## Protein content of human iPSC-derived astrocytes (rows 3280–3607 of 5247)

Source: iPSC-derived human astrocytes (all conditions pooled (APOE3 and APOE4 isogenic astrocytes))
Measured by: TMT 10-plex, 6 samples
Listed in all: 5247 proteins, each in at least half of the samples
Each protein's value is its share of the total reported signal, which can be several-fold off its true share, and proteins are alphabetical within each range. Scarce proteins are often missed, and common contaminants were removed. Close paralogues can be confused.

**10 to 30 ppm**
AAAS (Aladin)
ABCA1 (Phospholipid-transporting ATPase ABCA1)
ADGRL2 (Adhesion G protein-coupled receptor L2)
ADISSP (Adipose-secreted signaling protein)
ADSS2 (Adenylosuccinate synthetase isozyme 2)
AGO2 (Protein argonaute-2)
AIFM2 (Ferroptosis suppressor protein 1)
AK5 (Adenylate kinase isoenzyme 5)
AKAP13 (A-kinase anchor protein 13)
AKAP17A (A-kinase anchor protein 17A)
AKT1 (RAC-alpha serine/threonine-protein kinase)
ANAPC1 (Anaphase-promoting complex subunit 1)
ANKMY2 (Ankyrin repeat and MYND domain-containing protein 2)
ANP32E (Acidic leucine-rich nuclear phosphoprotein 32 family member E)
ANTXR1 (Anthrax toxin receptor 1)
APOBEC3C (DNA dC->dU-editing enzyme APOBEC-3C)
AQP1 (Aquaporin-1)
ARAF/RAF1 (Serine/threonine-protein kinase A-Raf)
ARHGAP12 (Rho GTPase-activating protein 12)
ARHGEF1 (Rho guanine nucleotide exchange factor 1)
ARHGEF17 (Rho guanine nucleotide exchange factor 17)
ARHGEF18 (Rho guanine nucleotide exchange factor 18)
ARHGEF7 (Rho guanine nucleotide exchange factor 7)
ARL15 (ADP-ribosylation factor-like protein 15)
ARL6IP4 (ADP-ribosylation factor-like protein 6-interacting protein 4)
ASCC2 (Activating signal cointegrator 1 complex subunit 2)
ASIC1 (Acid-sensing ion channel 1)
ASTN1 (Astrotactin-1)
ATL2 (Atlastin-2)
ATM (Serine-protein kinase ATM)
ATOX1 (Copper transport protein ATOX1)
ATP6V1F (V-type proton ATPase subunit F)
B4GALT1 (Beta-1,4-galactosyltransferase 1)
BACC1 (BPTF-associated chromatin complex component 1)
BECN1 (Beclin-1)
BOLA3 (BolA-like protein 3)
BRD3 (Bromodomain-containing protein 3)
BRI3BP (BRI3-binding protein)
C12orf57 (Protein C10)
C19orf25 (UPF0449 protein C19orf25)
CADM4 (Cell adhesion molecule 4)
CARD19 (Caspase recruitment domain-containing protein 19)
CARM1 (Histone-arginine methyltransferase CARM1)
CCDC12 (Coiled-coil domain-containing protein 12)
CCDC6 (Coiled-coil domain-containing protein 6)
CCDC88C (Protein Daple)
CCNY (Cyclin-Y)
CDC27 (Cell division cycle protein 27 homolog)
CDC42BPA (Serine/threonine-protein kinase MRCK alpha)
CENPB (Major centromere autoantigen B)
CHMP1B (Charged multivesicular body protein 1b)
CHMP3 (Charged multivesicular body protein 3)
CHMP7 (Charged multivesicular body protein 7)
CIAO2B (Cytosolic iron-sulfur assembly component 2B)
CMPK2 (UMP-CMP kinase 2, mitochondrial)
CNNM3 (Metal transporter CNNM3)
CNOT9 (CCR4-NOT transcription complex subunit 9)
COG7 (Conserved oligomeric Golgi complex subunit 7)
COIL (Coilin)
COPS3 (COP9 signalosome complex subunit 3)
COPS7B (COP9 signalosome complex subunit 7b)
COQ3 (Ubiquinone biosynthesis O-methyltransferase, mitochondrial)
COX20 (Cytochrome c oxidase assembly protein COX20, mitochondrial)
CSK (Tyrosine-protein kinase CSK)
CSNK1A1/CSNK1A1L (Casein kinase I isoform alpha)
CTPS1 (CTP synthase 1)
CTR9 (RNA polymerase-associated protein CTR9 homolog)
DAP (Death-associated protein 1)
DCTN5 (Dynactin subunit 5)
DDX47 (Probable ATP-dependent RNA helicase DDX47)
DHRS13 (Dehydrogenase/reductase SDR family member 13)
DHX8 (ATP-dependent RNA helicase DHX8)
DIAPH2 (Protein diaphanous homolog 2)
DNPEP (Aspartyl aminopeptidase)
DOLPP1 (Dolichyldiphosphatase 1)
DPAGT1 (UDP-N-acetylglucosamine--dolichyl-phosphate N-acetylglucosaminephosphotransferase)
DUSP3 (Dual specificity protein phosphatase 3)
DUT (Deoxyuridine 5'-triphosphate nucleotidohydrolase, mitochondrial)
DYNC2H1 (Cytoplasmic dynein 2 heavy chain 1)
EEFSEC (Selenocysteine-specific elongation factor)
EHHADH (Peroxisomal bifunctional enzyme)
EI24 (Etoposide-induced protein 2.4 homolog)
EIF2B1 (Translation initiation factor eIF2B subunit alpha)
EIF2B2 (Translation initiation factor eIF2B subunit beta)
EIF2B5 (Translation initiation factor eIF2B subunit epsilon)
EIF4E2 (Eukaryotic translation initiation factor 4E type 2)
ELAC2 (Zinc phosphodiesterase ELAC protein 2)
EMC4 (ER membrane protein complex subunit 4)
EMC8 (ER membrane protein complex subunit 8)
EML2 (Echinoderm microtubule-associated protein-like 2)
EOGT (EGF domain-specific O-linked N-acetylglucosamine transferase)
EPHX4 (Epoxide hydrolase 4)
EPS8 (Epidermal growth factor receptor kinase substrate 8)
ERBB2 (Receptor tyrosine-protein kinase erbB-2)
EXOSC2 (Exosome complex component RRP4)
EXOSC8 (Exosome complex component RRP43)
F11R (Junctional adhesion molecule A)
FADS1 (Acyl-CoA (8-3)-desaturase)
FAF1 (FAS-associated factor 1)
FAM120B (Constitutive coactivator of peroxisome proliferator-activated receptor gamma)
FAM98A (Protein FAM98A)
FMN2 (Formin-2)
FRMD4A (FERM domain-containing protein 4A)
FRMD5 (FERM domain-containing protein 5)
FXN (Frataxin, mitochondrial)
FZD7/FZD2 (Frizzled-7)
GABARAPL2 (Gamma-aminobutyric acid receptor-associated protein-like 2)
GALK1 (Galactokinase)
GALNT5 (Polypeptide N-acetylgalactosaminyltransferase 5)
GATAD2B (Transcriptional repressor p66-beta)
GDE1 (Glycerophosphodiester phosphodiesterase 1)
GLMN (Glomulin)
GOLT1B (Vesicle transport protein GOT1B)
GPRC5B (G-protein coupled receptor family C group 5 member B)
GRAMD2B (GRAM domain-containing protein 2B)
GTF2F2 (General transcription factor IIF subunit 2)
H3-3A (Histone H3.3)
HAT1 (Histone acetyltransferase type B catalytic subunit)
HCCS (Holocytochrome c-type synthase)
HERC4 (Probable E3 ubiquitin-protein ligase HERC4)
HOMER3 (Homer protein homolog 3)
HS2ST1 (Heparan sulfate 2-O-sulfotransferase 1)
IBA57 (Iron-sulfur cluster assembly factor IBA57, mitochondrial)
IGF1R (Insulin-like growth factor 1 receptor)
IGFBP2 (Insulin-like growth factor-binding protein 2)
IGSF3 (Immunoglobulin superfamily member 3)
ILK (Scaffold protein ILK)
INPP5A (Inositol polyphosphate-5-phosphatase A)
INTS13 (Integrator complex subunit 13)
INTS14 (Integrator complex subunit 14)
INTS4 (Integrator complex subunit 4)
IQSEC1 (IQ motif and SEC7 domain-containing protein 1)
ITM2C (Integral membrane protein 2C)
ITPRID2 (Protein ITPRID2)
KANK2 (KN motif and ankyrin repeat domain-containing protein 2)
KDM3B (Lysine-specific demethylase 3B)
KLC2 (Kinesin light chain 2)
LCLAT1 (Lysocardiolipin acyltransferase 1)
LGALS8 (Galectin-8)
LIPG (Endothelial lipase)
LPCAT2 (Lysophosphatidylcholine acyltransferase 2)
LPCAT4 (Lysophospholipid acyltransferase LPCAT4)
LRIG1 (Leucine-rich repeats and immunoglobulin-like domains protein 1)
LRP8 (Low-density lipoprotein receptor-related protein 8)
LRRC1 (Leucine-rich repeat-containing protein 1)
LRRC17 (Leucine-rich repeat-containing protein 17)
LRSAM1 (E3 ubiquitin-protein ligase LRSAM1)
LYPLA2 (Acyl-protein thioesterase 2)
MAN2A2 (Alpha-mannosidase 2x)
MAN2B2 (Epididymis-specific alpha-mannosidase)
MAP2K4 (Dual specificity mitogen-activated protein kinase kinase 4)
MARCHF5 (E3 ubiquitin-protein ligase MARCHF5)
MARK2 (Serine/threonine-protein kinase MARK2)
MARK3 (MAP/microtubule affinity-regulating kinase 3)
MARS2 (Methionine--tRNA ligase, mitochondrial)
MBD2 (Methyl-CpG-binding domain protein 2)
MCM3AP (Germinal-center associated nuclear protein)
MEAF6 (Chromatin modification-related protein MEAF6)
MMS19 (MMS19 nucleotide excision repair protein homolog)
MOV10 (Helicase MOV-10)
MPC1 (Mitochondrial pyruvate carrier 1)
MPP2 (MAGUK p55 subfamily member 2)
MRPL10 (Large ribosomal subunit protein uL10m)
MRPL32 (Large ribosomal subunit protein bL32m)
MRPL34 (Large ribosomal subunit protein bL34m)
MRPS18B (Small ribosomal subunit protein mS40)
MRPS18C (Small ribosomal subunit protein bS18m)
MRPS33 (Small ribosomal subunit protein mS33)
MT-ND5 (NADH-ubiquinone oxidoreductase chain 5)
MTM1 (Myotubularin)
MTMR1 (Phosphatidylinositol-3-phosphate phosphatase MTMR1)
MTR (Methionine synthase)
MVB12A (Multivesicular body subunit 12A)
MYG1 (MYG1 exonuclease)
MYO1E (Unconventional myosin-Ie)
NAA10 (N-alpha-acetyltransferase 10)
NCAPD2 (Condensin complex subunit 1)
NCK1 (SH2/SH3 adapter protein NCK1)
NDC1 (Nucleoporin NDC1)
NDUFA12 (NADH dehydrogenase [ubiquinone] 1 alpha subcomplex subunit 12)
NECAP2 (Adaptin ear-binding coat-associated protein 2)
NF1 (Neurofibromin)
NFIC (Nuclear factor 1 C-type)
NPM3 (Nucleoplasmin-3)
NQO2 (Ribosyldihydronicotinamide dehydrogenase [quinone])
NRBP2 (Nuclear receptor-binding protein 2)
NSD3 (Histone-lysine N-methyltransferase NSD3)
NT5C (5'(3')-deoxyribonucleotidase, cytosolic type)
NT5C2 (Cytosolic purine 5'-nucleotidase)
NUP42 (Nucleoporin NUP42)
NUP58 (Nucleoporin p58/p45)
PAPSS1 (Bifunctional 3'-phosphoadenosine 5'-phosphosulfate synthase 1)
PARD3 (Partitioning defective 3 homolog)
PARN (Poly(A)-specific ribonuclease PARN)
PARS2 (Probable proline--tRNA ligase, mitochondrial)
PCID2 (PCI domain-containing protein 2)
PCM1 (Pericentriolar material 1 protein)
PCSK1N (ProSAAS)
PCYT1A (Choline-phosphate cytidylyltransferase A)
PDCD10 (Programmed cell death protein 10)
PDCD4 (Programmed cell death protein 4)
PDE12 (2',5'-phosphodiesterase 12)
PDK2 ([Pyruvate dehydrogenase (acetyl-transferring)] kinase isozyme 2, mitochondrial)
PDPN (Podoplanin)
PES1 (Pescadillo homolog)
PEX2 (Peroxisome biogenesis factor 2)
PEX3 (Peroxisomal biogenesis factor 3)
PFDN5 (Prefoldin subunit 5)
PI15 (Peptidase inhibitor 15)
PIGN (GPI ethanolamine phosphate transferase 1)
PIGO (GPI ethanolamine phosphate transferase 3, catalytic subunit)
PIP4K2C (Phosphatidylinositol 5-phosphate 4-kinase type-2 gamma)
PITPNA (Phosphatidylinositol transfer protein alpha isoform)
PKD2 (Polycystin-2)
PLEKHA5 (Pleckstrin homology domain-containing family A member 5)
PLEKHA6 (Pleckstrin homology domain-containing family A member 6)
PLEKHH1 (Pleckstrin homology domain-containing family H member 1)
PLPP3 (Phospholipid phosphatase 3)
PMF1 (Polyamine-modulated factor 1)
POLB (DNA polymerase beta)
POLR1C (DNA-directed RNA polymerases I and III subunit RPAC1)
POLR2G (DNA-directed RNA polymerase II subunit RPB7)
POMGNT1 (Protein O-linked-mannose beta-1,2-N-acetylglucosaminyltransferase 1)
POU3F2/POU3F3/POU3F1 (POU domain, class 3, transcription factor 2)
PPM1L (Protein phosphatase 1L)
PRKAA1 (5'-AMP-activated protein kinase catalytic subunit alpha-1)
PRKAB1 (5'-AMP-activated protein kinase subunit beta-1)
PRKAR1A (cAMP-dependent protein kinase type I-alpha regulatory subunit)
PRPS2 (Ribose-phosphate pyrophosphokinase 2)
PTDSS2 (Phosphatidylserine synthase 2)
PWP2 (Periodic tryptophan protein 2 homolog)
RBM42 (RNA-binding protein 42)
RCC1L (RCC1-like G exchanging factor-like protein)
REEP2 (Receptor expression-enhancing protein 2)
REEP6 (Receptor expression-enhancing protein 6)
RETREG2 (Reticulophagy regulator 2)
RHPN2 (Rhophilin-2)
RIGI (Antiviral innate immune response receptor RIG-I)
RNF167 (E3 ubiquitin-protein ligase RNF167)
RPTOR (Regulatory-associated protein of mTOR)
SCPEP1 (Retinoid-inducible serine carboxypeptidase)
SEC14L2 (SEC14-like protein 2)
SEC16A (Protein transport protein Sec16A)
SEC24A (Protein transport protein Sec24A)
SEC24D (Protein transport protein Sec24D)
SEH1L (Nucleoporin SEH1)
SEPTIN6 (Septin-6)
SHPK (Sedoheptulokinase)
SIRT3 (NAD-dependent protein deacetylase sirtuin-3, mitochondrial)
SLC12A7 (Solute carrier family 12 member 7)
SLC25A10 (Mitochondrial dicarboxylate carrier)
SLC35B1 (Solute carrier family 35 member B1)
SLC35B2 (Adenosine 3'-phospho 5'-phosphosulfate transporter 1)
SLC39A1 (Zinc transporter ZIP1)
SLC4A2 (Anion exchange protein 2)
SLC67A1 (Solute carrier family 67 member A1)
SMC5 (Structural maintenance of chromosomes protein 5)
SMC6 (Structural maintenance of chromosomes protein 6)
SNAP29 (Synaptosomal-associated protein 29)
SNAPIN (SNARE-associated protein Snapin)
SNTA1 (Alpha-1-syntrophin)
SNX18 (Sorting nexin-18)
SPNS1 (Protein spinster homolog 1)
SPOCK2 (Testican-2)
SQLE (Squalene monooxygenase)
SRPX (Sushi repeat-containing protein SRPX)
SSBP3 (Single-stranded DNA-binding protein 3)
STEAP3 (Metalloreductase STEAP3)
STRN (Striatin)
STX16 (Syntaxin-16)
SUGCT (Succinyl-CoA:glutarate CoA-transferase)
SUGP1 (SURP and G-patch domain-containing protein 1)
SURF6 (Surfeit locus protein 6)
SWAP70 (Switch-associated protein 70)
SYT11 (Synaptotagmin-11)
SYT17 (Synaptotagmin-17)
SYVN1 (E3 ubiquitin-protein ligase synoviolin)
TBC1D23 (TBC1 domain family member 23)
TBC1D5 (TBC1 domain family member 5)
TCEAL4 (Transcription elongation factor A protein-like 4)
TDRKH (Tudor and KH domain-containing protein)
TFB2M (Dimethyladenosine transferase 2, mitochondrial)
TGFBRAP1 (Transforming growth factor-beta receptor-associated protein 1)
TIMM8A (Mitochondrial import inner membrane translocase subunit Tim8 A)
TMEM230 (Transmembrane protein 230)
TMEM256 (Transmembrane protein 256)
TOMM20 (Mitochondrial import receptor subunit TOM20 homolog)
TOMM7 (Mitochondrial import receptor subunit TOM7 homolog)
TRABD (TraB domain-containing protein)
TRAPPC3 (Trafficking protein particle complex subunit 3)
TRIAP1 (TP53-regulated inhibitor of apoptosis 1)
TRIM14 (Tripartite motif-containing protein 14)
TRIM24 (Transcription intermediary factor 1-alpha)
TRIM56 (E3 ubiquitin-protein ligase TRIM56)
TRIR (Telomerase RNA component interacting RNase)
TRMT112 (Multifunctional methyltransferase subunit TRM112-like protein)
TUBB6 (Tubulin beta-6 chain)
TXNDC16 (Thioredoxin domain-containing protein 16)
UACA (Uveal autoantigen with coiled-coil domains and ankyrin repeats)
UBE2J1 (Ubiquitin-conjugating enzyme E2 J1)
UBE2K (Ubiquitin-conjugating enzyme E2 K)
UFD1 (Ubiquitin recognition factor in ER-associated degradation protein 1)
UGGT2 (UDP-glucose:glycoprotein glucosyltransferase 2)
USP48 (Ubiquitin carboxyl-terminal hydrolase 48)
UTP6 (U3 small nucleolar RNA-associated protein 6 homolog)
VARS2 (Valine--tRNA ligase, mitochondrial)
VAT1L (Synaptic vesicle membrane protein VAT-1 homolog-like)
VPS28 (Vacuolar protein sorting-associated protein 28 homolog)
VPS37B (Vacuolar protein sorting-associated protein 37B)
VRK1 (Serine/threonine-protein kinase VRK1)
VTA1 (Vacuolar protein sorting-associated protein VTA1 homolog)
WAPL (Wings apart-like protein homolog)
WASL (Actin nucleation-promoting factor WASL)
WDFY1 (WD repeat and FYVE domain-containing protein 1)
WDR3 (WD repeat-containing protein 3)
WDR36 (WD repeat-containing protein 36)
WDR75 (WD repeat-containing protein 75)
WIPI2 (WD repeat domain phosphoinositide-interacting protein 2)
WTAP (Pre-mRNA-splicing regulator WTAP)
WWC3 (Protein WWC3)
YBEY (Endoribonuclease YbeY)
YIPF3 (Protein YIPF3)
ZBTB20 (Zinc finger and BTB domain-containing protein 20)
ZFPL1 (Zinc finger protein-like 1)
ZFYVE21 (Zinc finger FYVE domain-containing protein 21)
ZMYM3 (Zinc finger MYM-type protein 3)
ZMYND8 (MYND-type zinc finger-containing chromatin reader ZMYND8)
ZNF462 (Zinc finger protein 462)